== SCO1611 – Dehydrogenase, Streptomyces coelicolor ==

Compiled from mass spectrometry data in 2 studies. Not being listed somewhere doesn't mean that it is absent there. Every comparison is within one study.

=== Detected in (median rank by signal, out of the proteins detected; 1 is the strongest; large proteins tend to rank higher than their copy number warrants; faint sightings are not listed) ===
  cultured cells — no. 600 of 1900 (2 studies, 320 to 890)

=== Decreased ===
  Streptomyces coelicolor colonies grown on SFM agar | strain 2H1I vs wild type | 3.1x (n=3)
  Streptomyces coelicolor colonies grown on SFM agar | strain 9H1A vs wild type | 2.8x (n=3)